== Cryptococcus neoformans CNAG_01577 Glutamate dehydrogenase ==

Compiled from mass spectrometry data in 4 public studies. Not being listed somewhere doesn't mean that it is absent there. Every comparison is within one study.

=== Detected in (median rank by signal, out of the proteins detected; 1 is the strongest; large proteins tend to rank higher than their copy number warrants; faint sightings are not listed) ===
* cultured cells	no. 26 of 2700 (3 studies, 22 to 220)

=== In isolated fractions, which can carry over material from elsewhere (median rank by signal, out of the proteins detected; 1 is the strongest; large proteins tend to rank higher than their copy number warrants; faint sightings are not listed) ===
* cultured cells, cytoplasm	no. 29 of 820 (1 study)

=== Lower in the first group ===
* DMEM at 37°C and 5% CO2 vs YPD at 30°C, wild type, in Cryptococcus neoformans KN99 cells: 1.8x (n=4)